== Usp11 Ubiquitin carboxyl-terminal hydrolase 11, Mus musculus [Q99K46] ==

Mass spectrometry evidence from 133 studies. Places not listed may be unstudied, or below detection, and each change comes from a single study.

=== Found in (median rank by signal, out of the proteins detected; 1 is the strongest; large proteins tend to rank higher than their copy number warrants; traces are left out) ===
* embryo head — rank 1500 of 7400 (1 study)
* primary neurons — rank 2000 of 9200 (1 study)
* midbrain — rank 1600 of 5100 (1 study)
* forebrain excitatory neurons — rank 1600 of 4700 (1 study)
* neocortex — rank 1800 of 5100 (1 study)
* cortical neurons (Mus musculus with West Nile virus) — rank 1800 of 4800 (1 study)
* thalamus — rank 2600 of 8800 (1 study)
* hypothalamus — rank 2200 of 6300 (5 studies, 1500 to 2900)
* neuroblastoma tumor — rank 2700 of 8200 (2 studies, 2500 to 2900)
* nucleus accumbens — rank 2300 of 5400 (1 study)
* dentate gyrus granule cell layer — rank 1900 of 3700 (1 study)
* brain — rank 2500 of 6000 (29 studies, middle half 2400 to 3100)
* somites — rank 2800 of 7500 (1 study)
* anterior presomitic mesoderm — rank 2900 of 7500 (1 study)
* spinal cord stem cell cultures — rank 2300 of 4900 (1 study)
* hippocampal CA pyramidal cell layer — rank 2100 of 3800 (1 study)
* retinal progenitor cells — rank 2300 of 4700 (1 study)
* neural retina — rank 2700 of 6200 (2 studies, 2500 to 2900)
* prefrontal cortex — rank 2600 of 5600 (4 studies, 1800 to 2700)
* posterior presomitic mesoderm — rank 2900 of 7400 (1 study)
* retina — rank 2600 of 5900 (6 studies, 1900 to 3300)
* embryonic cerebral cortex — rank 2700 of 6200 (2 studies, 2500 to 3000)
* hippocampus — rank 2500 of 5200 (21 studies, middle half 2100 to 3100)
* spermatocytes — rank 3000 of 7000 (1 study)
* inhibitory forebrain neurons — rank 2200 of 3800 (1 study)
* olfactory bulb — rank 1900 of 2800 (1 study)
* striatum — rank 2600 of 5400 (6 studies, 1400 to 3200)
* forebrain — rank 3200 of 7600 (1 study)
* cultured hippocampal neurons — rank 2500 of 4400 (1 study)
* cerebral cortex — rank 3300 of 6900 (6 studies, 1400 to 4900)
* corpus callosum — rank 2800 of 5100 (2 studies, 2400 to 3200)
* cortical neurons — rank 3000 of 5500 (6 studies, 2000 to 3400)
* ovary — rank 3600 of 7900 (1 study)
* B cells — rank 3400 of 7100 (2 studies, 3100 to 3800)
* hippocampal neurons — rank 3500 of 7300 (2 studies, 3000 to 4100)
* blood progenitor cells — rank 4000 of 8300 (1 study)
* cortex — rank 3200 of 5400 (2 studies, 2900 to 3600)
* embryonic stem cells — rank 3500 of 6400 (4 studies, 2700 to 4800)
* head — rank 3600 of 5800 (1 study)
* astrocytes — rank 4100 of 6800 (2 studies, 3900 to 4400)
* large intestine — rank 4300 of 7300 (1 study)
* hematopoietic progenitor cells — rank 4300 of 6600 (1 study)
* testis — rank 5000 of 8900 (2 studies, 4300 to 5600)
* muscle stem cells — rank 4500 of 6900 (1 study)
* cardiac outflow tract — rank 4300 of 6200 (1 study)
* spermatogonia — rank 4700 of 7300 (1 study)
* C2C12 cells — rank 4900 of 7200 (1 study)
* fibroblasts — rank 5100 of 7900 (1 study)
* thymus — rank 5200 of 7900 (2 studies, 5100 to 5300)

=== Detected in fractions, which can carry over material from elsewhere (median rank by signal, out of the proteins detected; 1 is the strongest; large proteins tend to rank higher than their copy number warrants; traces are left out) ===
* brain, pericentric heterochromatin — rank 590 of 2800 (1 study)
* brain, nucleus — rank 820 of 3100 (1 study)
* cerebral cortex, synaptoneurosomes — rank 2000 of 8600 (1 study)

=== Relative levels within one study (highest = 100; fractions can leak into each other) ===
* brain 100, kidney 19, liver 19
* fractions of neural stem cells: cytosol 100, whole 60, nucleus 10

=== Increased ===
* Psme3 siRNA vs control luciferase siRNA — mouse C2C12 myoblast cells — 1.7x (n=2)
* mTOR inhibitor (24 h) vs untreated — mouse E14 embryonic stem cells — 3.6x (n=3)
* 50 nM rapamycin (40 h) vs DMSO in Ctu1 knockout cells — mouse EPP2 pancreatic cancer cells with doxycycline-induced Cas9 — 1.7x (n=5)
* 50 nM rapamycin (40 h) vs DMSO in Elp3 knockout cells — mouse EPP2 pancreatic cancer cells with doxycycline-induced Cas9 — 1.9x (n=5)
* 120 h vs 0 h — mouse embryonic stem cell-derived gastruloids — 2x (n=3)

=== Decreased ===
* activated vs naive — primary B cells from mouse lymph nodes — 3x (n=3)
* anti-IgM + IL-4 (40 h) vs naive — B cells purified from lymph nodes of adult C57BL/6 mice — 3.7x (n=3)
* Compound 27 Elovl1 inhibitor (5 days) vs vehicle — cytoplasmic fraction of bone marrow cells from INR leukemic mice co-cultured with bone marrow endothelial cells — 1.8x (n=3)
* 72 h vs 0 h — mouse embryonic stem cell-derived gastruloids — 1.7x (n=3)
* 96 h vs 0 h — mouse embryonic stem cell-derived gastruloids — 1.5x (n=3)
* zygotene vs leptotene spermatocytes — sorted male germ cells from mouse testis — 2x (n=3)
* early pachytene vs zygotene spermatocytes — sorted male germ cells from mouse testis — 4x (n=3)

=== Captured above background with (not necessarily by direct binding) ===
* HA-FLAG-CCNF pull-down vs HA-FLAG-TBC1D7 pull-down — anti-HA pull-downs from mouse N2a cells stably expressing HA-FLAG-tagged proteins — quantified only in CCNF bait (n=3)
* Anxa1-Cre APEX2 pull-down vs Cre-negative control, Lrrk2 G2019S vehicle — streptavidin pull-downs of APEX2-biotinylated proteins from the substantia nigra pars compacta of adult mice with Anxa1-Cre-targeted dopamine neurons — quantified only in G2019S vehicle (n=3)

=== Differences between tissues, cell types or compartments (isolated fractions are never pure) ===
* kidney vs brain — Mus musculus — 3.9x lower (n=2)
* kidney vs brain — Mus musculus — 5.2x lower (n=2)
* liver vs brain — Mus musculus — 5.4x lower (n=2)
* nucleus vs whole cell input — mouse neural stem cells — 5.7x lower (n=4)
* nucleus vs cytosol — mouse neural stem cells — 9.5x lower (n=4)

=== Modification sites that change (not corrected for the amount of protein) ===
* S596 phosphorylation (Q99K46): quizartinib (24 h) vs untreated — mouse Ba/F3 cells expressing FLT3-ITD with the insertion in the tyrosine kinase domain — 2.3x higher (n=4)